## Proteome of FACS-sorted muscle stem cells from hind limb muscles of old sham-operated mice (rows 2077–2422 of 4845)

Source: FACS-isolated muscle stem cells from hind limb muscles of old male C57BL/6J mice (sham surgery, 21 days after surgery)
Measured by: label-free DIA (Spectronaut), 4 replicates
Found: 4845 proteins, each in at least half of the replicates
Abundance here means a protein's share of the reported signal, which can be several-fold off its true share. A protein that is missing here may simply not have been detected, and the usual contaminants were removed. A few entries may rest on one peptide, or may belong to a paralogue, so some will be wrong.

| Gene name | Description | Share (ppm) | Found in |
| --- | --- | --- | --- |
| Hist1h2af/H2ac12 | Histone H2A type 1-F | 63 | 4/4 |
| Parp1 | Poly [ADP-ribose] polymerase 1 | 63 | 4/4 |
| Msra | Mitochondrial peptide methionine sulfoxide reductase | 63 | 4/4 |
| Exosc9 | Exosome complex component RRP45 | 63 | 4/4 |
| Pgam5 | Serine/threonine-protein phosphatase PGAM5, mitochondrial | 63 | 4/4 |
| Rmdn1 | Regulator of microtubule dynamics protein 1 | 63 | 4/4 |
| Gmppb | Mannose-1-phosphate guanylyltransferase catalytic subunit beta | 63 | 4/4 |
| Dnttip2 | Deoxynucleotidyltransferase terminal-interacting protein 2 | 63 | 4/4 |
| Pin1 | Peptidyl-prolyl cis-trans isomerase NIMA-interacting 1 | 63 | 4/4 |
| Mtco1 | Cytochrome c oxidase subunit 1 | 63 | 4/4 |
| Cops4 | COP9 signalosome complex subunit 4 | 63 | 4/4 |
| Ncbp2 | Nuclear cap-binding protein subunit 2 | 63 | 4/4 |
| Ppp2r5c | Serine/threonine-protein phosphatase 2A 56 kDa regulatory subunit gamma isoform | 63 | 4/4 |
| Skic8 | Superkiller complex protein 8 | 62 | 4/4 |
| Cd99 | CD99 antigen | 62 | 4/4 |
| Poc5 | Centrosomal protein POC5 | 62 | 4/4 |
| Preb | Guanine nucleotide-exchange factor SEC12 | 62 | 4/4 |
| Dysf | Dysferlin | 62 | 4/4 |
| Sart1 | U4/U6.U5 tri-snRNP-associated protein 1 | 62 | 4/4 |
| Phgdh | D-3-phosphoglycerate dehydrogenase | 62 | 4/4 |
| Adprh | ADP-ribosylhydrolase ARH1 | 62 | 4/4 |
| Rnaseh2b | Ribonuclease H2 subunit B | 62 | 4/4 |
| Aifm1 | Apoptosis-inducing factor 1, mitochondrial | 62 | 4/4 |
| Nacc1 | Nucleus accumbens-associated protein 1 | 62 | 4/4 |
| Arl1 | ADP-ribosylation factor-like protein 1 | 62 | 4/4 |
| Osbp | Oxysterol-binding protein 1 | 62 | 4/4 |
| Trabd | TraB domain-containing protein | 62 | 4/4 |
| Scarb2 | Lysosome membrane protein 2 | 62 | 4/4 |
| Trim25 | E3 ubiquitin/ISG15 ligase TRIM25 | 62 | 4/4 |
| Ppm1a | Protein phosphatase 1A | 62 | 4/4 |
| Mapt | Microtubule-associated protein tau | 62 | 4/4 |
| Cav2 | Caveolin-2 | 62 | 4/4 |
| Pcbp3 | Poly(rC)-binding protein 3 | 61 | 4/4 |
| Bag6 | Large proline-rich protein BAG6 | 61 | 4/4 |
| Atg3 | Ubiquitin-like-conjugating enzyme ATG3 | 61 | 4/4 |
| Arl8b | ADP-ribosylation factor-like protein 8B | 61 | 4/4 |
| Cstf1 | Cleavage stimulation factor subunit 1 | 61 | 4/4 |
| Bckdhb | 2-oxoisovalerate dehydrogenase subunit beta, mitochondrial | 61 | 4/4 |
| Fdx1 | Adrenodoxin, mitochondrial | 61 | 4/4 |
| Gfus | GDP-L-fucose synthase | 61 | 4/4 |
| Mturn | Maturin | 61 | 4/4 |
| Tor1b | Torsin-1B | 61 | 4/4 |
| Zbtb20 | Zinc finger and BTB domain-containing protein 20 | 61 | 4/4 |
| Suox | Sulfite oxidase, mitochondrial | 61 | 4/4 |
| Ado | 2-aminoethanethiol dioxygenase | 61 | 4/4 |
| Atxn2l | Ataxin-2-like protein | 61 | 4/4 |
| Mpp2 | MAGUK p55 subfamily member 2 | 61 | 4/4 |
| Capn1 | Calpain-1 catalytic subunit | 61 | 4/4 |
| Epn2 | Epsin-2 | 61 | 4/4 |
| Mob1b/Mob1a | MOB kinase activator 1B | 60 | 4/4 |
| Asap2 | Arf-GAP with SH3 domain, ANK repeat and PH domain-containing protein 2 | 60 | 4/4 |
| Coq6 | Ubiquinone biosynthesis monooxygenase COQ6, mitochondrial | 60 | 4/4 |
| Rps29 | Small ribosomal subunit protein uS14 | 60 | 4/4 |
| Utp25 | U3 small nucleolar RNA-associated protein 25 homolog | 60 | 4/4 |
| Sqor | Sulfide:quinone oxidoreductase, mitochondrial | 60 | 4/4 |
| Golim4 | Golgi integral membrane protein 4 | 60 | 4/4 |
| Pgp | Glycerol-3-phosphate phosphatase | 60 | 4/4 |
| Ssu72 | RNA polymerase II subunit A C-terminal domain phosphatase SSU72 | 60 | 4/4 |
| Dhcr7 | 7-dehydrocholesterol reductase | 60 | 4/4 |
| Pcif1 | mRNA (2'-O-methyladenosine-N(6)-)-methyltransferase | 60 | 4/4 |
| Scarf2 | Scavenger receptor class F member 2 | 60 | 4/4 |
| Ranbp2 | E3 SUMO-protein ligase RanBP2 | 60 | 4/4 |
| Gli1 | Zinc finger protein GLI1 | 60 | 4/4 |
| Rab24 | Ras-related protein Rab-24 | 60 | 4/4 |
| Nek9 | Serine/threonine-protein kinase Nek9 | 60 | 4/4 |
| Atp13a1 | Endoplasmic reticulum transmembrane helix translocase | 60 | 4/4 |
| Ssbp1 | Single-stranded DNA-binding protein, mitochondrial | 60 | 4/4 |
| Pfkp | ATP-dependent 6-phosphofructokinase, platelet type | 60 | 4/4 |
| Cfdp1 | Craniofacial development protein 1 | 60 | 4/4 |
| Eif4g1 | Eukaryotic translation initiation factor 4 gamma 1 | 60 | 4/4 |
| Mars1 | Methionine--tRNA ligase, cytoplasmic | 60 | 4/4 |
| Cdipt | CDP-diacylglycerol--inositol 3-phosphatidyltransferase | 60 | 4/4 |
| Pds5a | Sister chromatid cohesion protein PDS5 homolog A | 60 | 4/4 |
| Impdh2 | Inosine-5'-monophosphate dehydrogenase 2 | 60 | 4/4 |
| Abhd16a | Phosphatidylserine lipase ABHD16A | 60 | 4/4 |
| Ifitm5 | Interferon-induced transmembrane protein 5 | 60 | 3/4 |
| Irag1 | Inositol 1,4,5-triphosphate receptor associated 1 | 60 | 4/4 |
| Ntm | Neurotrimin | 60 | 4/4 |
| Ide | Insulin-degrading enzyme | 60 | 4/4 |
| Scrn1 | Secernin-1 | 59 | 4/4 |
| Myom1 | Myomesin-1 | 59 | 4/4 |
| Atad1 | Outer mitochondrial transmembrane helix translocase | 59 | 4/4 |
| Usp9x | Ubiquitin carboxyl-terminal hydrolase 9X | 59 | 4/4 |
| Drp2 | Dystrophin-related protein 2 | 59 | 4/4 |
| Cux1 | Homeobox protein cut-like 1 | 59 | 4/4 |
| Micos13 | MICOS complex subunit MIC13 | 59 | 4/4 |
| Ss18 | Protein SSXT | 59 | 4/4 |
| Mtmr6 | Phosphatidylinositol-3,5-bisphosphate 3-phosphatase MTMR6 | 59 | 4/4 |
| Pex19 | Peroxisomal biogenesis factor 19 | 59 | 4/4 |
| Ghitm | Growth hormone-inducible transmembrane protein | 59 | 4/4 |
| Akr1b8 | Aldose reductase-related protein 2 | 59 | 4/4 |
| Uqcr10 | Cytochrome b-c1 complex subunit 9 | 59 | 4/4 |
| Raver1 | Ribonucleoprotein PTB-binding 1 | 59 | 4/4 |
| Chchd2 | Coiled-coil-helix-coiled-coil-helix domain-containing protein 2 | 59 | 4/4 |
| Rpl36 | Large ribosomal subunit protein eL36 | 59 | 4/4 |
| Mavs | Mitochondrial antiviral-signaling protein | 59 | 4/4 |
| Lpcat3 | Lysophospholipid acyltransferase 5 | 59 | 4/4 |
| Tmem11 | Transmembrane protein 11, mitochondrial | 59 | 4/4 |
| Rnf25 | E3 ubiquitin-protein ligase RNF25 | 59 | 4/4 |
| Nudcd2 | NudC domain-containing protein 2 | 59 | 4/4 |
| Glrx | Glutaredoxin-1 | 58 | 4/4 |
| Chchd6 | MICOS complex subunit Mic25 | 58 | 4/4 |
| Ap1g1 | AP-1 complex subunit gamma-1 | 58 | 4/4 |
| Cwf19l1 | CWF19-like protein 1 | 58 | 4/4 |
| Adss1 | Adenylosuccinate synthetase isozyme 1 | 58 | 4/4 |
| Pbrm1 | Protein polybromo-1 | 58 | 4/4 |
| Chmp3 | Charged multivesicular body protein 3 | 58 | 4/4 |
| Ubxn7 | UBX domain-containing protein 7 | 58 | 4/4 |
| Babam1 | BRISC and BRCA1-A complex member 1 | 58 | 4/4 |
| Pon2 | Serum paraoxonase/arylesterase 2 | 58 | 4/4 |
| Mob4 | MOB-like protein phocein | 58 | 4/4 |
| Igbp1 | Immunoglobulin-binding protein 1 | 58 | 4/4 |
| Abraxas2 | BRISC complex subunit Abraxas 2 | 58 | 4/4 |
| Ufl1 | E3 UFM1-protein ligase 1 | 58 | 4/4 |
| Tsc22d3 | TSC22 domain family protein 3 | 58 | 4/4 |
| Pfdn1 | Prefoldin subunit 1 | 58 | 4/4 |
| Hkdc1 | Hexokinase HKDC1 | 58 | 4/4 |
| Arih1 | E3 ubiquitin-protein ligase ARIH1 | 58 | 4/4 |
| Stat1 | Signal transducer and activator of transcription 1 | 58 | 4/4 |
| Dmap1 | DNA methyltransferase 1-associated protein 1 | 58 | 4/4 |
| Synpo2 | Synaptopodin-2 | 58 | 4/4 |
| Rbpj | Recombining binding protein suppressor of hairless | 58 | 4/4 |
| Ndufaf1 | Complex I intermediate-associated protein 30, mitochondrial | 58 | 4/4 |
| Nelfa | Negative elongation factor A | 58 | 4/4 |
| Larp1 | La-related protein 1 | 58 | 4/4 |
| Srsf10 | Serine/arginine-rich splicing factor 10 | 58 | 4/4 |
| Surf6 | Surfeit locus protein 6 | 57 | 4/4 |
| Lnpep | Leucyl-cystinyl aminopeptidase | 57 | 4/4 |
| Cfap20 | Cilia- and flagella-associated protein 20 | 57 | 4/4 |
| Gtf2b | Transcription initiation factor IIB | 57 | 4/4 |
| Gtf3c4 | General transcription factor 3C polypeptide 4 | 57 | 4/4 |
| Terf2ip | Telomeric repeat-binding factor 2-interacting protein 1 | 57 | 4/4 |
| Srprb | Signal recognition particle receptor subunit beta | 57 | 4/4 |
| Tmem65 | Transmembrane protein 65 | 57 | 4/4 |
| Supv3l1 | ATP-dependent RNA helicase SUPV3L1, mitochondrial | 57 | 4/4 |
| Ppp1r21 | Protein phosphatase 1 regulatory subunit 21 | 57 | 4/4 |
| Trdn | Triadin | 57 | 4/4 |
| Exosc8 | Exosome complex component RRP43 | 57 | 4/4 |
| Osbpl5 | Oxysterol-binding protein-related protein 5 | 57 | 4/4 |
| Ppp1r12c | Protein phosphatase 1 regulatory subunit 12C | 57 | 4/4 |
| Cend1 | Cell cycle exit and neuronal differentiation protein 1 | 57 | 4/4 |
| Pacsin1 | Protein kinase C and casein kinase substrate in neurons protein 1 | 57 | 4/4 |
| Wdr43 | WD repeat-containing protein 43 | 57 | 4/4 |
| Lactb2 | Endoribonuclease LACTB2 | 57 | 4/4 |
| Bckdha | 2-oxoisovalerate dehydrogenase subunit alpha, mitochondrial | 57 | 4/4 |
| Znf638 | Zinc finger protein 638 | 57 | 4/4 |
| Nup43 | Nucleoporin Nup43 | 57 | 4/4 |
| Dda1 | DET1- and DDB1-associated protein 1 | 57 | 4/4 |
| Nfs1 | Cysteine desulfurase | 56 | 4/4 |
| Rps6ka4 | Ribosomal protein S6 kinase alpha-4 | 56 | 4/4 |
| Sgf29 | SAGA-associated factor 29 | 56 | 4/4 |
| Slc43a1 | Large neutral amino acids transporter small subunit 3 | 56 | 4/4 |
| Emc2 | ER membrane protein complex subunit 2 | 56 | 4/4 |
| Oplah | 5-oxoprolinase | 56 | 4/4 |
| Plrg1 | Pleiotropic regulator 1 | 56 | 4/4 |
| Eif4b | Eukaryotic translation initiation factor 4B | 56 | 4/4 |
| Ccdc47 | PAT complex subunit CCDC47 | 56 | 4/4 |
| Smarcd2 | SWI/SNF-related matrix-associated actin-dependent regulator of chromatin subfamily D member 2 | 56 | 4/4 |
| Nat10 | RNA cytidine acetyltransferase | 56 | 4/4 |
| Cdc42bpb | Serine/threonine-protein kinase MRCK beta | 56 | 4/4 |
| Rbm39 | RNA-binding protein 39 | 56 | 4/4 |
| Mustn1 | Musculoskeletal embryonic nuclear protein 1 | 56 | 4/4 |
| Wipf1 | WAS/WASL-interacting protein family member 1 | 56 | 4/4 |
| Stk3 | Serine/threonine-protein kinase 3 | 56 | 4/4 |
| Kpna3 | Importin subunit alpha-4 | 56 | 4/4 |
| Gpx7 | Glutathione peroxidase 7 | 56 | 4/4 |
| Reep3 | Receptor expression-enhancing protein 3 | 56 | 4/4 |
| Smarce1 | SWI/SNF-related matrix-associated actin-dependent regulator of chromatin subfamily E member 1 | 56 | 4/4 |
| Erc1 | ELKS/Rab6-interacting/CAST family member 1 | 56 | 4/4 |
| Klc1 | Kinesin light chain 1 | 56 | 4/4 |
| Ptpra | Receptor-type tyrosine-protein phosphatase alpha | 56 | 4/4 |
| Ggt5 | Glutathione hydrolase 5 proenzyme | 56 | 4/4 |
| Adrm1 | Proteasomal ubiquitin receptor ADRM1 | 56 | 4/4 |
| Edc4 | Enhancer of mRNA-decapping protein 4 | 56 | 4/4 |
| Tpmt | Thiopurine S-methyltransferase | 56 | 4/4 |
| Ikbip | Inhibitor of nuclear factor kappa-B kinase-interacting protein | 56 | 4/4 |
| Uchl3 | Ubiquitin carboxyl-terminal hydrolase isozyme L3 | 56 | 4/4 |
| Gna13 | Guanine nucleotide-binding protein subunit alpha-13 | 56 | 4/4 |
| Nup37 | Nucleoporin Nup37 | 55 | 4/4 |
| Vac14 | Protein VAC14 homolog | 55 | 4/4 |
| Eif4ebp1 | Eukaryotic translation initiation factor 4E-binding protein 1 | 55 | 4/4 |
| Aimp2 | Aminoacyl tRNA synthase complex-interacting multifunctional protein 2 | 55 | 4/4 |
| Sec61g | Protein transport protein Sec61 subunit gamma | 55 | 4/4 |
| Scrn3 | Secernin-3 | 55 | 4/4 |
| Rabif | Guanine nucleotide exchange factor MSS4 | 55 | 4/4 |
| Cstf3 | Cleavage stimulation factor subunit 3 | 55 | 4/4 |
| Cab39 | Calcium-binding protein 39 | 55 | 4/4 |
| Rbm12 | RNA-binding protein 12 | 55 | 4/4 |
| Xpo5 | Exportin-5 | 55 | 4/4 |
| Nek7 | Serine/threonine-protein kinase Nek7 | 55 | 4/4 |
| Hsdl2 | Hydroxysteroid dehydrogenase-like protein 2 | 55 | 4/4 |
| Irf2bpl | Probable E3 ubiquitin-protein ligase IRF2BPL | 55 | 4/4 |
| Psmb3 | Proteasome subunit beta type-3 | 55 | 4/4 |
| Stam | Signal transducing adapter molecule 1 | 55 | 4/4 |
| Fdxr | NADPH:adrenodoxin oxidoreductase, mitochondrial | 55 | 4/4 |
| Ubqln2 | Ubiquilin-2 | 55 | 4/4 |
| Cacybp | Calcyclin-binding protein | 55 | 4/4 |
| Rbm17 | Splicing factor 45 | 55 | 4/4 |
| Sec23b | Protein transport protein Sec23B | 55 | 4/4 |
| Rpl37a | Large ribosomal subunit protein eL43 | 55 | 4/4 |
| Tp53bp1 | TP53-binding protein 1 | 55 | 4/4 |
| Clip2 | CAP-Gly domain-containing linker protein 2 | 55 | 4/4 |
| Nefl | Neurofilament light polypeptide | 55 | 4/4 |
| Dnajc25 | DnaJ homolog subfamily C member 25 | 54 | 4/4 |
| Bpnt2 | Golgi-resident adenosine 3',5'-bisphosphate 3'-phosphatase | 54 | 4/4 |
| Rbp1 | Retinol-binding protein 1 | 54 | 4/4 |
| Deptor | DEP domain-containing mTOR-interacting protein | 54 | 4/4 |
| Tmem35a | Novel acetylcholine receptor chaperone | 54 | 4/4 |
| Wrnip1 | ATPase WRNIP1 | 54 | 4/4 |
| Champ1 | Chromosome alignment-maintaining phosphoprotein 1 | 54 | 4/4 |
| Strn | Striatin | 54 | 4/4 |
| Daam1 | Disheveled-associated activator of morphogenesis 1 | 54 | 4/4 |
| Ndufa1 | NADH dehydrogenase [ubiquinone] 1 alpha subcomplex subunit 1 | 54 | 4/4 |
| Lemd3 | Inner nuclear membrane protein Man1 | 54 | 4/4 |
| Cdk6 | Cyclin-dependent kinase 6 | 54 | 4/4 |
| Eif4e3 | Eukaryotic translation initiation factor 4E type 3 | 54 | 4/4 |
| Vcam1 | Vascular cell adhesion protein 1 | 54 | 4/4 |
| Tpp2 | Tripeptidyl-peptidase 2 | 54 | 4/4 |
| Itga6 | Integrin alpha-6 | 54 | 4/4 |
| Chmp2b | Charged multivesicular body protein 2b | 54 | 4/4 |
| Psme3 | Proteasome activator complex subunit 3 | 54 | 4/4 |
| Clasp2 | CLIP-associating protein 2 | 54 | 4/4 |
| Shfl | Shiftless antiviral inhibitor of ribosomal frameshifting protein homolog | 54 | 4/4 |
| Ahctf1 | Protein ELYS | 54 | 4/4 |
| Hhatl | Protein-cysteine N-palmitoyltransferase HHAT-like protein | 54 | 4/4 |
| Pdlim3 | PDZ and LIM domain protein 3 | 54 | 4/4 |
| As3mt | Arsenite methyltransferase | 54 | 4/4 |
| Rimoc1 | RAB7A-interacting MON1-CCZ1 complex subunit 1 | 54 | 4/4 |
| Eif5 | Eukaryotic translation initiation factor 5 | 53 | 4/4 |
| Mcts1 | Malignant T-cell-amplified sequence 1 | 53 | 4/4 |
| Polr2l | DNA-directed RNA polymerases I, II, and III subunit RPABC5 | 53 | 4/4 |
| Tmem230 | Transmembrane protein 230 | 53 | 4/4 |
| Tmem30a | Cell cycle control protein 50A | 53 | 4/4 |
| Epb41 | Protein 4.1 | 53 | 4/4 |
| Ptpn1 | Tyrosine-protein phosphatase non-receptor type 1 | 53 | 4/4 |
| Creld1 | Protein disulfide isomerase Creld1 | 53 | 4/4 |
| Sord | Sorbitol dehydrogenase | 53 | 4/4 |
| Naa15 | N-alpha-acetyltransferase 15, NatA auxiliary subunit | 53 | 4/4 |
| Agpat1 | 1-acyl-sn-glycerol-3-phosphate acyltransferase alpha | 53 | 4/4 |
| Tax1bp3 | Tax1-binding protein 3 | 53 | 4/4 |
| Aamdc | Mth938 domain-containing protein | 53 | 4/4 |
| Bcl2l13 | Bcl-2-like protein 13 | 53 | 4/4 |
| Foxk1 | Forkhead box protein K1 | 53 | 4/4 |
| Vta1 | Vacuolar protein sorting-associated protein VTA1 homolog | 53 | 4/4 |
| Nelfcd | Negative elongation factor D | 53 | 4/4 |
| Atl2 | Atlastin-2 | 53 | 4/4 |
| Nemp2 | Nuclear envelope integral membrane protein 2 | 53 | 4/4 |
| Zmat2 | Zinc finger matrin-type protein 2 | 53 | 4/4 |
| Vps26b | Vacuolar protein sorting-associated protein 26B | 53 | 4/4 |
| Srp9 | Signal recognition particle 9 kDa protein | 53 | 4/4 |
| Cnot3 | CCR4-NOT transcription complex subunit 3 | 53 | 4/4 |
| Ebf1 | Transcription factor COE1 | 53 | 4/4 |
| Cebpb | CCAAT/enhancer-binding protein beta | 53 | 3/4 |
| Drap1 | Dr1-associated corepressor | 53 | 4/4 |
| Sap30bp | SAP30-binding protein | 53 | 4/4 |
| Msrb3 | Methionine-R-sulfoxide reductase B3, mitochondrial | 52 | 4/4 |
| Rbbp5 | Retinoblastoma-binding protein 5 | 52 | 4/4 |
| Ing5 | Inhibitor of growth protein 5 | 52 | 4/4 |
| Man2c1 | Alpha-mannosidase 2C1 | 52 | 4/4 |
| Dtd1 | D-aminoacyl-tRNA deacylase 1 | 52 | 4/4 |
| Tmed2 | Transmembrane emp24 domain-containing protein 2 | 52 | 4/4 |
| Cd82 | CD82 antigen | 52 | 4/4 |
| Ccdc50 | Coiled-coil domain-containing protein 50 | 52 | 4/4 |
| Fto | Alpha-ketoglutarate-dependent dioxygenase FTO | 52 | 4/4 |
| Pgghg | Protein-glucosylgalactosylhydroxylysine glucosidase | 52 | 4/4 |
| Eif3k | Eukaryotic translation initiation factor 3 subunit K | 52 | 4/4 |
| Myo1e | Unconventional myosin-Ie | 52 | 4/4 |
| Spryd4 | SPRY domain-containing protein 4 | 52 | 4/4 |
| Trmt5 | tRNA (guanine(37)-N(1))-methyltransferase | 52 | 4/4 |
| Ppp6r3 | Serine/threonine-protein phosphatase 6 regulatory subunit 3 | 52 | 4/4 |
| Abcf1 | ATP-binding cassette sub-family F member 1 | 52 | 4/4 |
| Csnk1a1 | Casein kinase I isoform alpha | 52 | 4/4 |
| Cul4a | Cullin-4A | 51 | 4/4 |
| Cdk11b | Cyclin-dependent kinase 11B | 51 | 4/4 |
| Timm44 | Mitochondrial import inner membrane translocase subunit TIM44 | 51 | 4/4 |
| Polr2d | DNA-directed RNA polymerase II subunit RPB4 | 51 | 4/4 |
| Prpf38b | Pre-mRNA-splicing factor 38B | 51 | 4/4 |
| Epb41l3 | Band 4.1-like protein 3 | 51 | 4/4 |
| Vps11 | Vacuolar protein sorting-associated protein 11 homolog | 51 | 4/4 |
| Sco1 | Protein SCO1 homolog, mitochondrial | 51 | 4/4 |
| Smg9 | Nonsense-mediated mRNA decay factor SMG9 | 51 | 4/4 |
| Ap1s2 | AP-1 complex subunit sigma-2 | 51 | 4/4 |
| Rpp30 | Ribonuclease P protein subunit p30 | 51 | 4/4 |
| Mpdu1 | Mannose-P-dolichol utilization defect 1 protein | 51 | 4/4 |
| Spryd7 | SPRY domain-containing protein 7 | 51 | 4/4 |
| Scpep1 | Retinoid-inducible serine carboxypeptidase | 51 | 4/4 |
| Q80X32 | UPF0461 protein C5orf24 homolog | 51 | 4/4 |
| Tollip | Toll-interacting protein | 51 | 4/4 |
| Ppp1r9b | Neurabin-2 | 51 | 4/4 |
| Mepce | 7SK snRNA methylphosphate capping enzyme | 51 | 4/4 |
| Rnf2 | E3 ubiquitin-protein ligase RING2 | 51 | 4/4 |
| Tp53bp2 | Apoptosis-stimulating of p53 protein 2 | 51 | 4/4 |
| Exosc10 | Exosome complex component 10 | 51 | 4/4 |
| Git2 | ARF GTPase-activating protein GIT2 | 50 | 4/4 |
| Ano10 | Anoctamin-10 | 50 | 4/4 |
| Tceal5 | Transcription elongation factor A protein-like 5 | 50 | 4/4 |
| Map2k2 | Dual specificity mitogen-activated protein kinase kinase 2 | 50 | 4/4 |
| Endod1 | Endonuclease domain-containing 1 protein | 50 | 4/4 |
| Vps25 | Vacuolar protein-sorting-associated protein 25 | 50 | 4/4 |
| Cul3 | Cullin-3 | 50 | 4/4 |
| Ppp4r3a | Serine/threonine-protein phosphatase 4 regulatory subunit 3A | 50 | 4/4 |
| Dnajb1 | DnaJ homolog subfamily B member 1 | 50 | 4/4 |
| Ntan1 | Protein N-terminal asparagine amidohydrolase | 50 | 4/4 |
| Rab19 | Ras-related protein Rab-19 | 50 | 3/4 |
| Stub1 | E3 ubiquitin-protein ligase CHIP | 50 | 4/4 |
| Ddx18 | ATP-dependent RNA helicase DDX18 | 50 | 4/4 |
| Rap2b | Ras-related protein Rap-2b | 50 | 4/4 |
| Gpx8 | Probable glutathione peroxidase 8 | 50 | 4/4 |
| Renbp | N-acylglucosamine 2-epimerase | 50 | 4/4 |
| Gpx1 | Glutathione peroxidase 1 | 50 | 4/4 |
| Col1a1 | Collagen alpha-1(I) chain | 50 | 4/4 |
| Hykk | Hydroxylysine kinase | 50 | 4/4 |
| Prp4k | Serine/threonine-protein kinase PRP4 homolog | 49 | 4/4 |
| Gaa | Lysosomal alpha-glucosidase | 49 | 4/4 |
| Osgep | tRNA N6-adenosine threonylcarbamoyltransferase | 49 | 4/4 |
| Coq7 | NADPH-dependent 3-demethoxyubiquinone 3-hydroxylase, mitochondrial | 49 | 4/4 |
| Prr14 | Proline-rich protein 14 | 49 | 4/4 |
| Slc35b2 | Adenosine 3'-phospho 5'-phosphosulfate transporter 1 | 49 | 4/4 |
| Atp6v1d | V-type proton ATPase subunit D | 49 | 4/4 |
| Bax | Apoptosis regulator BAX | 49 | 4/4 |
| Rbm26 | RNA-binding protein 26 | 49 | 4/4 |
| Tmx2 | Thioredoxin-related transmembrane protein 2 | 49 | 4/4 |
| Rhoc | Rho-related GTP-binding protein RhoC | 49 | 4/4 |
| Adnp | Activity-dependent neuroprotector homeobox protein | 49 | 4/4 |
| Becn1 | Beclin-1 | 49 | 4/4 |
| Plcb3 | 1-phosphatidylinositol 4,5-bisphosphate phosphodiesterase beta-3 | 49 | 4/4 |
| Gns | N-acetylglucosamine-6-sulfatase | 49 | 4/4 |
| Smarca4 | SWI/SNF-related matrix-associated actin-dependent regulator of chromatin subfamily A member 4 | 49 | 4/4 |
| Inpp1 | Inositol polyphosphate 1-phosphatase | 49 | 4/4 |
| Dcaf8 | DDB1- and CUL4-associated factor 8 | 49 | 4/4 |
| Bst2 | Bone marrow stromal antigen 2 | 49 | 4/4 |
| Aarsd1 | Alanyl-tRNA editing protein Aarsd1 | 49 | 4/4 |
| Rtf1 | RNA polymerase-associated protein RTF1 homolog | 49 | 4/4 |
| Cdkn2aip | CDKN2A-interacting protein | 49 | 4/4 |
| Celf2 | CUGBP Elav-like family member 2 | 49 | 4/4 |
| Fxr2 | RNA-binding protein FXR2 | 48 | 4/4 |
| Timm22 | Mitochondrial import inner membrane translocase subunit Tim22 | 48 | 4/4 |
| Nck1 | SH2/SH3 adapter protein Nck1 | 48 | 4/4 |
| Palmd | Palmdelphin | 48 | 4/4 |
| Lrrfip2 | Leucine-rich repeat flightless-interacting protein 2 | 48 | 4/4 |
| Hmox2 | Heme oxygenase 2 | 48 | 4/4 |
| Agfg1 | Arf-GAP domain and FG repeat-containing protein 1 | 48 | 4/4 |
| Timm23 | Mitochondrial import inner membrane translocase subunit Tim23 | 48 | 4/4 |
| Aqr | RNA helicase aquarius | 48 | 4/4 |
| Mbd1 | Methyl-CpG-binding domain protein 1 | 48 | 4/4 |
| Prps1 | Ribose-phosphate pyrophosphokinase 1 | 48 | 4/4 |